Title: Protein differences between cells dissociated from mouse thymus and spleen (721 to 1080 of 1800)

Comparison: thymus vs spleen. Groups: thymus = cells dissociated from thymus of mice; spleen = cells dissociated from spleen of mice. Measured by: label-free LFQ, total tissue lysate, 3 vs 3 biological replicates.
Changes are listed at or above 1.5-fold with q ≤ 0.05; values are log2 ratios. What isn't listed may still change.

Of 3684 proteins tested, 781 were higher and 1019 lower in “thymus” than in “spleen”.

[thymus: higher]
Histone H2B type 1-P (Hist1h2bp/H2bc12/H2bc4/…)	+1.4, 3/3 agree
Golgi to ER traffic protein 4 homolog (Get4)	+1.4, 3/3 agree
DNA topoisomerase 1 (Top1)	+1.4, 2/2 agree
RNA-binding protein FXR1 (Fxr1)	+1.4, 3/3 agree
Gamma-tubulin complex component 3 (Tubgcp3)	+1.4, 3/3 agree
LIM domain-containing protein 2 (Limd2)	+1.4, 3/3 agree
Histone deacetylase 1 (Hdac1)	+1.4, 3/3 agree
ADP-sugar pyrophosphatase (Nudt5)	+1.4, 3/3 agree
Ubiquitin carboxyl-terminal hydrolase isozyme L5 (Uchl5)	+1.4, 3/3 agree
Set1/Ash2 histone methyltransferase complex subunit ASH2 (Ash2l)	+1.4, 3/3 agree
Nuclear RNA export factor 1 (Nxf1)	+1.4, 3/3 agree
Histone H2A.V (H2az2/H2az1)	+1.4, 3/3 agree
Tubulin-specific chaperone cofactor E-like protein (Tbcel)	+1.4, 3/3 agree
N-alpha-acetyltransferase 15, NatA auxiliary subunit (Naa15)	+1.4, 3/3 agree
Equilibrative nucleoside transporter 1 (Slc29a1)	+1.3, 3/3 agree
Radixin (Rdx)	+1.3, 3/3 agree
Protein kinase C theta type (Prkcq)	+1.3, 3/3 agree
Ubiquitin carboxyl-terminal hydrolase 19 (Usp19)	+1.3, 3/3 agree
RAS protein activator like-3 (Rasal3)	+1.3, 3/3 agree
Ribosome biogenesis protein WDR12 (Wdr12)	+1.3, 3/3 agree
Putative RNA-binding protein Luc7-like 1 (Luc7l)	+1.3, 3/3 agree
NudC domain-containing protein 2 (Nudcd2)	+1.3, 3/3 agree
E3 ubiquitin-protein ligase UBR5 (Ubr5)	+1.3, 3/3 agree
Multifunctional protein CAD (Cad)	+1.3, 3/3 agree
VIP36-like protein (Lman2l)	+1.3, 3/3 agree
Leucine--tRNA ligase, cytoplasmic (Lars1)	+1.3, 3/3 agree
Protein IWS1 homolog (Iws1)	+1.3, 3/3 agree
Tyrosine-protein phosphatase non-receptor type 7 (Ptpn7)	+1.3, 3/3 agree
Histone acetyltransferase type B catalytic subunit (Hat1)	+1.3, 3/3 agree
Serine/threonine-protein phosphatase 6 regulatory subunit 3 (Ppp6r3)	+1.3, 3/3 agree
Parathymosin (Ptms)	+1.3, 3/3 agree
MORF4 family-associated protein 1 (Mrfap1)	+1.3, 2/2 agree
Serine hydroxymethyltransferase, cytosolic (Shmt1)	+1.3, 3/3 agree
CCR4-NOT transcription complex subunit 2 (Cnot2)	+1.3, 3/3 agree
D-3-phosphoglycerate dehydrogenase (Phgdh)	+1.3, 3/3 agree
Sodium/potassium-transporting ATPase subunit alpha-1 (Atp1a1)	+1.3, 3/3 agree
Signal transducer and activator of transcription 5A (Stat5a)	+1.3, 3/3 agree
Tyrosine-protein kinase ZAP-70 (Zap70)	+1.3, 3/3 agree
Transcription factor BTF3 homolog 4 (Btf3l4)	+1.3, 3/3 agree
Poly(A) polymerase alpha (Papola)	+1.3, 3/3 agree
Mitochondrial disaggregase (Clpb)	+1.3, 3/3 agree
COX assembly mitochondrial protein 2 homolog (Cmc2)	+1.3, 3/3 agree
Histone-binding protein RBBP7 (Rbbp7)	+1.3, 3/3 agree
PDZ and LIM domain protein 1 (Pdlim1)	+1.3, 3/3 agree
Ribonuclease H2 subunit A (Rnaseh2a)	+1.3, 3/3 agree
GRB10-interacting GYF protein 2 (Gigyf2)	+1.3, 3/3 agree
Bifunctional 3'-phosphoadenosine 5'-phosphosulfate synthase 2 (Papss2)	+1.3, 3/3 agree
Puromycin-sensitive aminopeptidase (Npepps)	+1.3, 3/3 agree
Proteasome subunit beta type-6 (Psmb6)	+1.2, 3/3 agree
Perilipin-3 (Plin3)	+1.2, 3/3 agree
Small ribosomal subunit protein uS5m (Mrps5)	+1.2, 3/3 agree
Ras-related protein Ral-B (Ralb)	+1.2, 3/3 agree
Transmembrane protein 263 (Tmem263)	+1.2, 3/3 agree
Aldo-keto reductase family 1 member A1 (Akr1a1)	+1.2, 3/3 agree
Proto-oncogene tyrosine-protein kinase LCK (Lck)	+1.2, 3/3 agree
DNA polymerase delta subunit 3 (Pold3)	+1.2, 3/3 agree
Ubiquitin-like protein 7 (Ubl7)	+1.2, 3/3 agree
Neurabin-2 (Ppp1r9b)	+1.2, 3/3 agree
Cerebral cavernous malformations protein 2 homolog (Ccm2)	+1.2, 3/3 agree
HBS1-like protein (Hbs1l)	+1.2, 3/3 agree
Replication factor C subunit 4 (Rfc4)	+1.2, 3/3 agree
E3 ubiquitin-protein ligase NEDD4 (Nedd4)	+1.2, 3/3 agree
PEST proteolytic signal-containing nuclear protein (Pcnp)	+1.2, 3/3 agree
RNA-binding protein 3 (Rbm3)	+1.2, 3/3 agree
UBX domain-containing protein 7 (Ubxn7)	+1.2, 3/3 agree
Mini-chromosome maintenance complex-binding protein (Mcmbp)	+1.2, 3/3 agree
Carbonyl reductase [NADPH] 2 (Cbr2)	+1.2, 2/2 agree
Histone H2A type 1-H (H2ac12/H2aj/H2ac15/…)	+1.2, 3/3 agree
Nuclear pore complex protein Nup50 (Nup50)	+1.2, 3/3 agree
Nuclear migration protein nudC (Nudc)	+1.2, 3/3 agree
Methylosome subunit pICln (Clns1a)	+1.2, 3/3 agree
Translational activator of cytochrome c oxidase 1 (Taco1)	+1.2, 3/3 agree
REST corepressor 1 (Rcor1)	+1.2, 3/3 agree
Transport and Golgi organization protein 1 homolog (Mia3)	+1.2, 3/3 agree
Alpha-taxilin (Txlna)	+1.2, 3/3 agree
THO complex subunit 4 (Alyref)	+1.2, 3/3 agree
Small glutamine-rich tetratricopeptide repeat-containing protein alpha (Sgta)	+1.2, 3/3 agree
Integrin alpha-L (Itgal)	+1.2, 3/3 agree
Interferon regulatory factor 2-binding protein 2 (Irf2bp2)	+1.2, 3/3 agree
DNA (cytosine-5)-methyltransferase 1 (Dnmt1)	+1.2, 3/3 agree
Enhancer of mRNA-decapping protein 4 (Edc4)	+1.2, 3/3 agree
PRKR-interacting protein 1 (Prkrip1)	+1.2, 3/3 agree
3-phosphoinositide-dependent protein kinase 1 (Pdpk1)	+1.2, 3/3 agree
Solute carrier family 12 member 7 (Slc12a7)	+1.2, 3/3 agree
Dedicator of cytokinesis protein 8 (Dock8)	+1.2, 3/3 agree
5'-3' exoribonuclease 1 (Xrn1)	+1.1, 3/3 agree
Leucine zipper transcription factor-like protein 1 (Lztfl1)	+1.1, 3/3 agree
BUB3-interacting and GLEBS motif-containing protein ZNF207 (Znf207)	+1.1, 3/3 agree
Sphingomyelin phosphodiesterase 2 (Smpd2)	+1.1, 3/3 agree
Tripeptidyl-peptidase 2 (Tpp2)	+1.1, 3/3 agree
Replication protein A 14 kDa subunit (Rpa3)	+1.1, 3/3 agree
Protein CUSTOS (Custos)	+1.1, 3/3 agree
WD repeat-containing protein 70 (Wdr70)	+1.1, 3/3 agree
FACT complex subunit SPT16 (Supt16h)	+1.1, 3/3 agree
Protein MEMO1 (Memo1)	+1.1, 3/3 agree
Protein mono-ADP-ribosyltransferase PARP14 (Parp14)	+1.1, 2/2 agree
Replication protein A 70 kDa DNA-binding subunit (Rpa1)	+1.1, 3/3 agree
RNA-binding protein Musashi homolog 2 (Msi2)	+1.1, 3/3 agree
Ras GTPase-activating protein-binding protein 1 (G3bp1)	+1.1, 3/3 agree
T-cell surface glycoprotein CD3 epsilon chain (Cd3e)	+1.1, 3/3 agree
Hippocalcin-like protein 1 (Hpcal1)	+1.1, 3/3 agree
Serine/threonine-protein phosphatase 4 regulatory subunit 3B (Ppp4r3b)	+1.1, 3/3 agree
UDP-glucose 4-epimerase (Gale)	+1.1, 3/3 agree
Transducin-like enhancer protein 3 (Tle3)	+1.1, 3/3 agree
Isopentenyl-diphosphate Delta-isomerase 1 (Idi1)	+1.1, 3/3 agree
BOS complex subunit NOMO1 (Nomo1)	+1.1, 3/3 agree
Acetyl-CoA acetyltransferase, cytosolic (Acat2)	+1.1, 3/3 agree
Ubiquitin-like protein NEDD8 (Nedd8)	+1.1, 2/2 agree
PAN2-PAN3 deadenylation complex catalytic subunit Pan2 (Pan2)	+1.1, 3/3 agree
Peptidyl-prolyl cis-trans isomerase H (Ppih)	+1.1, 3/3 agree
Coiled-coil domain-containing protein 88B (Ccdc88b)	+1.1, 3/3 agree
BRO1 domain-containing protein BROX (Brox)	+1.1, 3/3 agree
Jupiter microtubule associated homolog 1 (Jpt1)	+1.1, 3/3 agree
Alpha-ketoglutarate-dependent dioxygenase FTO (Fto)	+1.1, 3/3 agree
Replication factor C subunit 5 (Rfc5)	+1.1, 3/3 agree
Ankyrin repeat domain-containing protein 17 (Ankrd17)	+1.1, 3/3 agree
Protein 4.1 (Epb41)	+1.1, 3/3 agree
Cytosolic purine 5'-nucleotidase (Nt5c2)	+1.1, 3/3 agree
Intermembrane lipid transfer protein VPS13C (Vps13c)	+1.1, 3/3 agree
Filamin-B (Flnb)	+1.1, 3/3 agree

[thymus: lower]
Probable E3 ubiquitin-protein ligase IRF2BPL (Irf2bpl)	-1.9, 2/2 agree
2,4-dienoyl-CoA reductase [(3E)-enoyl-CoA-producing], mitochondrial (Decr1)	-1.9, 3/3 agree
Protein kinase C delta type (Prkcd)	-1.9, 3/3 agree
Ras-related protein Rab-8B (Rab8b)	-1.9, 3/3 agree
Intercellular adhesion molecule 1 (Icam1)	-1.9, 3/3 agree
Annexin A7 (Anxa7)	-1.8, 3/3 agree
Astrocytic phosphoprotein PEA-15 (Pea15)	-1.8, 3/3 agree
Probable ATP-dependent RNA helicase DDX46 (Ddx46)	-1.8, 3/3 agree
Protein NipSnap homolog 3B (Nipsnap3b)	-1.8, 3/3 agree
Beta-glucuronidase (Gusb)	-1.8, 3/3 agree
Signal transducer and activator of transcription 1 (Stat1)	-1.8, 3/3 agree
Adenylosuccinate synthetase isozyme 1 (Adss1)	-1.8, 2/2 agree
Pre-mRNA-splicing factor SYF1 (Xab2)	-1.8, 3/3 agree
Alpha-adducin (Add1)	-1.8, 3/3 agree
Methylmalonyl-CoA mutase, mitochondrial (Mmut)	-1.8, 3/3 agree
Immunity-related GTPase family M protein 1 (Irgm1)	-1.8, 3/3 agree
Sideroflexin-2 (Sfxn2)	-1.8, 2/2 agree
Endoplasmic reticulum resident protein 29 (Erp29)	-1.8, 3/3 agree
Thioredoxin domain-containing protein 5 (Txndc5)	-1.8, 3/3 agree
NF-kappa-B inhibitor epsilon (Nfkbie)	-1.7, 2/2 agree
Propionyl-CoA carboxylase alpha chain, mitochondrial (Pcca)	-1.7, 3/3 agree
Alpha-N-acetylgalactosaminidase (Naga)	-1.7, 3/3 agree
Acyl-coenzyme A thioesterase 9, mitochondrial (Acot9/Acot10)	-1.7, 3/3 agree
N-myc-interactor (Nmi)	-1.7, 3/3 agree
Beta-1,4 N-acetylgalactosaminyltransferase 1 (B4galnt1)	-1.7, 3/3 agree
Erlin-2 (Erlin2)	-1.7, 3/3 agree
Transformation/transcription domain-associated protein (Trrap)	-1.7, 2/2 agree
Mannosyl-oligosaccharide 1,2-alpha-mannosidase IA (Man1a1)	-1.7, 3/3 agree
T-lymphocyte surface antigen Ly-9 (Ly9)	-1.7, 3/3 agree
Leupaxin (Lpxn)	-1.7, 3/3 agree
Prostamide/prostaglandin F synthase (Prxl2b)	-1.7, 2/2 agree
Echinoderm microtubule-associated protein-like 4 (Eml4)	-1.7, 3/3 agree
Stromal membrane-associated protein 2 (Smap2)	-1.7, 3/3 agree
Leucyl-cystinyl aminopeptidase (Lnpep)	-1.7, 3/3 agree
Echinoderm microtubule-associated protein-like 2 (Eml2)	-1.7, 3/3 agree
Calponin-2 (Cnn2)	-1.7, 3/3 agree
Signal transducer and transcription activator 6 (Stat6)	-1.7, 3/3 agree
Protein PML (Pml)	-1.7, 3/3 agree
FYVE, RhoGEF and PH domain-containing protein 3 (Fgd3)	-1.7, 3/3 agree
Acyl-protein thioesterase 2 (Lypla2)	-1.7, 3/3 agree
Cytochrome c oxidase subunit 6B1 (Cox6b1)	-1.7, 3/3 agree
RAS guanyl-releasing protein 2 (Rasgrp2)	-1.6, 3/3 agree
Cation-dependent mannose-6-phosphate receptor (M6pr)	-1.6, 3/3 agree
Proteasome activator complex subunit 2 (Psme2)	-1.6, 3/3 agree
StAR-related lipid transfer protein 5 (Stard5)	-1.6, 2/2 agree
Plastin-2 (Lcp1)	-1.6, 3/3 agree
NADH dehydrogenase [ubiquinone] 1 alpha subcomplex assembly factor 4 (Ndufaf4)	-1.6, 2/2 agree
CD2-associated protein (Cd2ap)	-1.6, 3/3 agree
T-cell-specific guanine nucleotide triphosphate-binding protein 1 (Tgtp1/Tgtp2)	-1.6, 3/3 agree
Transforming growth factor beta-1 proprotein (Tgfb1)	-1.6, 2/2 agree
GTPase IMAP family member 9 (Gimap9)	-1.6, 3/3 agree
Cathepsin Z (Ctsz)	-1.6, 3/3 agree
N-acetyl-D-glucosamine kinase (Nagk)	-1.6, 2/2 agree
SR-related and CTD-associated factor 4 (Scaf4)	-1.6, 3/3 agree
GTPase IMAP family member 1 (Gimap1)	-1.6, 3/3 agree
Probable aminopeptidase NPEPL1 (Npepl1)	-1.6, 3/3 agree
Ras-related protein Rab-21 (Rab21)	-1.6, 3/3 agree
Pterin-4-alpha-carbinolamine dehydratase 2 (Pcbd2)	-1.6, 3/3 agree
Zinc finger protein Aiolos (Ikzf3)	-1.6, 3/3 agree
Isocitrate dehydrogenase [NAD] subunit gamma 1, mitochondrial (Idh3g)	-1.5, 3/3 agree
Nuclear autoantigen Sp-100 (Sp100)	-1.5, 3/3 agree
Vasodilator-stimulated phosphoprotein (Vasp)	-1.5, 3/3 agree
Epimerase family protein SDR39U1 (Sdr39u1)	-1.5, 2/2 agree
Signal transducer and activator of transcription 3 (Stat3)	-1.5, 3/3 agree
Pyridoxal phosphate homeostasis protein (Plpbp)	-1.5, 3/3 agree
Mitochondrial carrier homolog 2 (Mtch2)	-1.5, 3/3 agree
Receptor expression-enhancing protein 5 (Reep5)	-1.5, 3/3 agree
Thyroid hormone receptor-associated protein 3 (Thrap3)	-1.5, 3/3 agree
Putative protein-lysine deacylase ABHD14B (Abhd14b)	-1.5, 3/3 agree
Protein PRRC1 (Prrc1)	-1.5, 3/3 agree
Zyxin (Zyx)	-1.5, 3/3 agree
Osteoclast-stimulating factor 1 (Ostf1)	-1.5, 3/3 agree
3-oxoacyl-[acyl-carrier-protein] synthase, mitochondrial (Oxsm)	-1.5, 3/3 agree
Translocon-associated protein subunit delta (Ssr4)	-1.5, 3/3 agree
Early endosome antigen 1 (Eea1)	-1.5, 2/2 agree
Actin-related protein 2/3 complex subunit 4 (Arpc4)	-1.5, 3/3 agree
Annexin A6 (Anxa6)	-1.5, 3/3 agree
Paraspeckle component 1 (Pspc1)	-1.5, 2/2 agree
Phosphatidylinositol 3,4,5-trisphosphate 5-phosphatase 1 (Inpp5d)	-1.5, 3/3 agree
Tropomyosin beta chain (Tpm2)	-1.5, 3/3 agree
NADH dehydrogenase [ubiquinone] 1 subunit C2 (Ndufc2)	-1.5, 3/3 agree
Signal peptidase complex subunit 2 (Spcs2)	-1.5, 3/3 agree
Carnitine O-palmitoyltransferase 1, liver isoform (Cpt1a)	-1.5, 3/3 agree
Dedicator of cytokinesis protein 2 (Dock2)	-1.5, 3/3 agree
Mitochondrial 2-oxoglutarate/malate carrier protein (Slc25a11)	-1.5, 3/3 agree
V-type proton ATPase subunit d 1 (Atp6v0d1)	-1.5, 3/3 agree
Protein disulfide-isomerase A4 (Pdia4)	-1.5, 3/3 agree
Eosinophil cationic protein 1 (Ear1)	-1.5, 3/3 agree
Tropomyosin alpha-4 chain (Tpm4)	-1.5, 3/3 agree
Pleckstrin homology domain-containing family O member 2 (Plekho2)	-1.5, 2/2 agree
N-acetylglucosamine-6-phosphate deacetylase (Amdhd2)	-1.5, 3/3 agree
Microtubule-associated protein RP/EB family member 2 (Mapre2)	-1.4, 2/2 agree
Serine/arginine-rich splicing factor 7 (Srsf7)	-1.4, 3/3 agree
Annexin A4 (Anxa4)	-1.4, 3/3 agree
Cleavage and polyadenylation specificity factor subunit 2 (Cpsf2)	-1.4, 3/3 agree
Carnitine O-palmitoyltransferase 2, mitochondrial (Cpt2)	-1.4, 3/3 agree
Nuclear factor NF-kappa-B p105 subunit (Nfkb1)	-1.4, 3/3 agree
Methylthioribose-1-phosphate isomerase (Mri1)	-1.4, 3/3 agree
ATP-dependent Clp protease proteolytic subunit, mitochondrial (Clpp)	-1.4, 3/3 agree
RNA-binding protein 25 (Rbm25)	-1.4, 2/2 agree
C-type lectin domain family 2 member D (Clec2d)	-1.4, 3/3 agree
Prosaposin (Psap)	-1.4, 3/3 agree
Sorcin (Sri)	-1.4, 3/3 agree
AT-rich interactive domain-containing protein 1A (Arid1a)	-1.4, 3/3 agree
Alpha-tocopherol transfer protein-like (Ttpal)	-1.4, 3/3 agree
Ferrochelatase, mitochondrial (Fech)	-1.4, 3/3 agree
Bcl-2 homologous antagonist/killer (Bak1)	-1.4, 3/3 agree
5'-AMP-activated protein kinase subunit gamma-1 (Prkag1)	-1.4, 3/3 agree
Transmembrane protein 254 (Tmem254)	-1.4, 2/2 agree
Glucose-6-phosphate 1-dehydrogenase X (G6pdx)	-1.4, 3/3 agree
N-acetylneuraminate lyase (Npl)	-1.4, 3/3 agree
Tricarboxylate transport protein, mitochondrial (Slc25a1)	-1.4, 3/3 agree
ADP-ribosylation factor-like protein 1 (Arl1)	-1.4, 3/3 agree
Methylcrotonoyl-CoA carboxylase subunit alpha, mitochondrial (Mccc1)	-1.4, 3/3 agree
Ras-related protein Rab-2A (Rab2a)	-1.4, 3/3 agree
RNA-binding protein 14 (Rbm14)	-1.4, 3/3 agree
Isochorismatase domain-containing protein 2A (Isoc2a)	-1.4, 3/3 agree
Dual specificity mitogen-activated protein kinase kinase 2 (Map2k2)	-1.4, 3/3 agree
Protein DEK (Dek)	-1.4, 3/3 agree
Actin-related protein 2/3 complex subunit 5-like protein (Arpc5l)	-1.4, 3/3 agree

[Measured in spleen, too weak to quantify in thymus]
Trans-1,2-dihydrobenzene-1,2-diol dehydrogenase (Dhdh)	3/3 replicates
Calcineurin subunit B type 1 (Ppp3r1)	3/3 replicates
Trafficking protein particle complex subunit 6B (Trappc6b)	3/3 replicates
Protein-arginine deiminase type-4 (Padi4)	3/3 replicates
Serine protease inhibitor A3K (Serpina3k/Serpina3m)	3/3 replicates
Exocyst complex component 6 (Exoc6)	3/3 replicates
TraB domain-containing protein (Trabd)	3/3 replicates
Alpha/beta hydrolase domain-containing protein 17B (Abhd17b)	3/3 replicates
THO complex subunit 3 (Thoc3)	3/3 replicates
Lysosomal phospholipase A and acyltransferase (Pla2g15)	3/3 replicates
TBC1 domain family member 5 (Tbc1d5)	3/3 replicates
Polynucleotide 5'-hydroxyl-kinase NOL9 (Nol9)	3/3 replicates
Dipeptidyl peptidase 2 (Dpp7)	3/3 replicates
Tyrosine-protein kinase Fgr (Fgr)	3/3 replicates
Protein FAN (Nsmaf)	3/3 replicates
Sec1 family domain-containing protein 2 (Scfd2)	3/3 replicates
Podocalyxin (Podxl)	3/3 replicates
Protein MON2 homolog (Mon2)	3/3 replicates
V-type proton ATPase 116 kDa subunit a 1 (Atp6v0a1)	3/3 replicates
Enhancer of filamentation 1 (Nedd9)	3/3 replicates
Serum paraoxonase/lactonase 3 (Pon3)	3/3 replicates
Immunoglobulin J chain (Jchain)	3/3 replicates
IgG receptor FcRn large subunit p51 (Fcgrt)	3/3 replicates
Sorting nexin-20 (Snx20)	3/3 replicates
Phosphatidylinositol 4-kinase type 2-alpha (Pi4k2a)	3/3 replicates
HCLS1-binding protein 3 (Hs1bp3)	3/3 replicates
Fatty acid-binding protein, adipocyte (Fabp4)	3/3 replicates
Thymidine kinase 2, mitochondrial (Tk2)	3/3 replicates
Phosphatidylinositide phosphatase SAC2 (Inpp5f)	3/3 replicates
Cytidine monophosphate-N-acetylneuraminic acid hydroxylase (Cmah)	3/3 replicates
Vam6/Vps39-like protein (Vps39)	3/3 replicates
CD9 antigen (Cd9)	3/3 replicates
Transmembrane protein 65 (Tmem65)	3/3 replicates
Inositol 1,4,5-trisphosphate receptor-interacting protein (Itprip)	3/3 replicates
DENN domain-containing protein 3 (Dennd3)	3/3 replicates
Tumor necrosis factor receptor superfamily member 5 (Cd40)	3/3 replicates
Alpha-galactosidase A (Gla)	3/3 replicates
Telomere-associated protein RIF1 (Rif1)	3/3 replicates
F-BAR and double SH3 domains protein 2 (Fchsd2)	3/3 replicates
ATPase family AAA domain-containing protein 2 (Atad2)	3/3 replicates
COMM domain-containing protein 5 (Commd5)	3/3 replicates
Cytosolic phospholipase A2 (Pla2g4a)	3/3 replicates
Quinone oxidoreductase-like protein 2 (Cryzl2)	3/3 replicates
Exocyst complex component 8 (Exoc8)	3/3 replicates
Regulator of G-protein signaling 3 (Rgs3)	3/3 replicates
AP-1 complex subunit sigma-3 (Ap1s3)	3/3 replicates
Proteasome activator complex subunit 4 (Psme4)	3/3 replicates
Mitochondrial thiamine pyrophosphate carrier (Slc25a19)	3/3 replicates
Procathepsin L (Ctsl)	3/3 replicates
Sterile alpha motif domain-containing protein 9-like (Samd9l)	3/3 replicates
Serine/arginine repetitive matrix protein 1 (Srrm1)	3/3 replicates
Ras-related protein Rap-2b (Rap2b)	3/3 replicates
Deoxyribonuclease TATDN1 (Tatdn1)	3/3 replicates
Cadherin-12 (Cdh12)	3/3 replicates
TP53-binding protein 1 (Tp53bp1)	3/3 replicates
Solute carrier family 25 member 45 (Slc25a45)	3/3 replicates
Mechanosensitive cation channel TMEM63A (Tmem63a)	3/3 replicates
Vesicle transport protein USE1 (Use1)	3/3 replicates
Integrin beta-7 (Itgb7)	3/3 replicates
Calcium-transporting ATPase type 2C member 1 (Atp2c1)	3/3 replicates
ERO1-like protein beta (Ero1b)	3/3 replicates
SH2 domain-containing protein 3C (Sh2d3c)	3/3 replicates
Syndetin (Vps50)	3/3 replicates
Quinone oxidoreductase-like protein 1 (Cryzl1)	3/3 replicates
Sialic acid-binding Ig-like lectin 10 (Siglec10)	3/3 replicates
Testis-expressed protein 10 (Tex10)	3/3 replicates
5-phosphohydroxy-L-lysine phospho-lyase (Phykpl)	3/3 replicates
B-cell lymphoma/leukemia 10 (Bcl10)	3/3 replicates
Tyrosine--tRNA ligase, mitochondrial (Yars2)	3/3 replicates
Influenza virus NS1A-binding protein homolog (Ivns1abp)	3/3 replicates
B- and T-lymphocyte attenuator (Btla)	3/3 replicates
Inverted formin-2 (Inf2)	3/3 replicates
Chitobiosyldiphosphodolichol beta-mannosyltransferase (Alg1)	3/3 replicates
ATP-dependent translocase ABCB1 (Abcb1a)	3/3 replicates
N-acetylglucosamine-1-phosphodiester alpha-N-acetylglucosaminidase (Nagpa)	3/3 replicates
Scavenger receptor cysteine-rich type 1 protein M130 (Cd163)	3/3 replicates
Transmembrane protein 9B (Tmem9b)	3/3 replicates
TNFAIP3-interacting protein 1 (Tnip1)	3/3 replicates
Bromodomain-containing protein 2 (Brd2)	3/3 replicates
SAM domain-containing protein SAMSN-1 (Samsn1)	3/3 replicates
L-amino-acid oxidase (Il4i1)	3/3 replicates
MAP kinase-activated protein kinase 3 (Mapkapk3)	3/3 replicates
E3 ubiquitin-protein ligase UBR2 (Ubr2)	3/3 replicates
Ubiquitin carboxyl-terminal hydrolase MINDY-2 (Mindy2)	3/3 replicates
Caspase recruitment domain-containing protein 19 (Card19)	3/3 replicates
Ras-related protein Rab-30 (Rab30)	3/3 replicates
Arf-GAP with SH3 domain, ANK repeat and PH domain-containing protein 1 (Asap1)	3/3 replicates
Ras-related protein Rab-27B (Rab27b)	3/3 replicates
F-box only protein 4 (Fbxo4)	3/3 replicates
ATP-dependent RNA helicase DHX58 (Dhx58)	3/3 replicates
Prolow-density lipoprotein receptor-related protein 1 (Lrp1)	3/3 replicates
Alpha-1,3-mannosyl-glycoprotein 2-beta-N-acetylglucosaminyltransferase (Mgat1)	3/3 replicates
Four and a half LIM domains protein 1 (Fhl1)	3/3 replicates
Plexin-B2 (Plxnb2)	3/3 replicates
Protein 4.2 (Epb42)	3/3 replicates
Polyunsaturated fatty acid lipoxygenase ALOX12 (Alox12)	3/3 replicates
Mitochondrial outer membrane protein SLC25A46 (Slc25a46)	3/3 replicates
Mitogen-activated protein kinase kinase kinase 3 (Map3k3)	3/3 replicates
AP-3 complex subunit mu-2 (Ap3m2)	3/3 replicates
Vacuolar protein sorting-associated protein 53 homolog (Vps53)	3/3 replicates
Carbonyl reductase [NADPH] 3 (Cbr3)	3/3 replicates
G-protein coupled receptor 183 (Gpr183)	3/3 replicates
Alpha-synuclein (Snca)	3/3 replicates
Vesicle-associated membrane protein 4 (Vamp4)	3/3 replicates
Serine/arginine-rich splicing factor 9 (Srsf9)	3/3 replicates
Protein phosphatase Slingshot homolog 1 (Ssh1)	3/3 replicates
Glycine amidinotransferase, mitochondrial (Gatm)	3/3 replicates
DENN domain-containing protein 1B (Dennd1b)	3/3 replicates
Eosinophil peroxidase (Epx)	3/3 replicates
Killer cell lectin-like receptor subfamily B member 1C (Klrb1c/Klrb1b/Klrb1a)	3/3 replicates
Mitochondrial intermediate peptidase (Mipep)	3/3 replicates
Complement decay-accelerating factor, GPI-anchored (Cd55)	3/3 replicates
Plastin-1 (Pls1)	3/3 replicates
NFX1-type zinc finger-containing protein 1 (Znfx1)	3/3 replicates
6-phosphofructo-2-kinase/fructose-2,6-bisphosphatase 2 (Pfkfb2)	3/3 replicates
CMP-sialic acid transporter (Slc35a1)	3/3 replicates
DNA-binding protein Ikaros (Ikzf1)	3/3 replicates
Large neutral amino acids transporter small subunit 4 (Slc43a2)	3/3 replicates
Tight junction protein 1 (Tjp1)	3/3 replicates
MICOS complex subunit Mic25 (Chchd6)	3/3 replicates